**snr-5 – Probable small nuclear ribonucleoprotein F, Caenorhabditis elegans [P34659]**

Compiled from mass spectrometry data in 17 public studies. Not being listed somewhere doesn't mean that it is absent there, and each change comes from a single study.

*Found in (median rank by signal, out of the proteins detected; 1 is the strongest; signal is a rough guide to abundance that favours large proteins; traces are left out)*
whole organism [rank 510 of 5100 (3 studies, 390 to 1400)]
whole worm [rank 480 of 1400 (1 study)]
whole body [rank 1000 of 5100 (5 studies, 320 to 2300)]
embryo [rank 690 of 1900 (1 study)]
larva [rank 1300 of 3300 (1 study)]
dauer larva [rank 1300 of 3100 (1 study)]
young adult [rank 1900 of 4900 (1 study)]
whole animal [rank 2100 of 4700 (2 studies, 1900 to 2300)]

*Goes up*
insoluble fraction of lysate from non-synchronized hsp-17 deletion Caenorhabditis elegans heated at 37 °C; added Sip1 vs no added chaperone: 3.4× (n=4)
whole adult C. elegans worms; day 5 vs day 1 of adulthood, wild type: 2.2× (n=4)

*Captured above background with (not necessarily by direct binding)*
streptavidin bead pull-downs from gravid adult Caenorhabditis elegans lysate; unmodified C RNA bait vs beads only: quantified only in unmodified C (n=3)
immunoprecipitates from embryonic extract of Caenorhabditis elegans expressing GFP-tagged SNA-1; GFP-SNA-1 anti-GFP pull-down vs control beads: quantified only in SNA-1 pull-down (n=3)
anti-GFP pull-downs from embryo extracts of C. elegans expressing SNA-2::GFP; SNA-2::GFP pull-down vs control beads: 130× (n=4)
anti-GFP pull-downs from embryo extracts of C. elegans expressing SNA-2::GFP and auxin-degron-tagged SNA-3; SNA-2::GFP pull-down vs control beads, DMSO-treated embryos: quantified only in DMSO GFP IP (n=3)
anti-GFP pull-downs from embryo extracts of C. elegans expressing SNA-2::GFP and auxin-degron-tagged SNA-3; SNA-2::GFP pull-down vs control beads, 5-Ph-IAA-AM-treated embryos: quantified only in auxin GFP IP (n=3)
anti-GFP pull-downs from RNase-treated embryo extracts of C. elegans expressing SUT-1::GFP; SUT-1::GFP pull-down vs control beads, RNase-treated extract: quantified only in SUT-1 GFP IP (n=3)